Sphingoid bases and coenzyme Q in the rat heart after isoproterenol-induced myocardial injury

Male Sprague-Dawley rats received two high-dose injections of isoproterenol on consecutive days, a standard way to model myocardial ischemic injury. Their hearts were compared with those of saline-injected controls. Isoproterenol is a beta-adrenergic agonist that at these doses overdrives the heart and causes infarct-like necrosis. Sphingoid bases and coenzyme Q species were measured by targeted LC-MS/MS.

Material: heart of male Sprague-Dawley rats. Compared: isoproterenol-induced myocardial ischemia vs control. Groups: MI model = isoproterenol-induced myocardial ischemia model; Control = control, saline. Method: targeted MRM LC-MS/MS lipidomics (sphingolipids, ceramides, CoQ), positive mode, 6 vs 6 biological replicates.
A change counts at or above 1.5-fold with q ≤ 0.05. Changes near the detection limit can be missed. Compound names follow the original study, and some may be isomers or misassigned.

Of 8 compounds tested, 1 was higher and none lower in “MI model” than in “Control”.

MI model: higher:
- Sph 18:0;O2  1.6-fold, 6/6 agree

Sphinganine (Sph 18:0;O2) is higher in injured hearts. It is an intermediate of de novo ceramide synthesis, so its rise may point to increased sphingolipid synthesis after isoproterenol injury.